At3g46920 – Protein kinase superfamily protein with octicosapeptide/Phox/Bem1p domain in Arabidopsis thaliana

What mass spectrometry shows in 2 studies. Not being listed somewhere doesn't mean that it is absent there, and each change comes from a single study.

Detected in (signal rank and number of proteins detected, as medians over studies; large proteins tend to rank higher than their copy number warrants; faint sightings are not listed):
seed	#4500 of 7800 (1 study)

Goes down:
carbon starvation vs control with carbon, in atg5 knockout [Arabidopsis thaliana plants]: 3x (n=4)
carbon starvation vs control with carbon, in atg7 knockout [Arabidopsis thaliana plants]: 2.3x (n=4)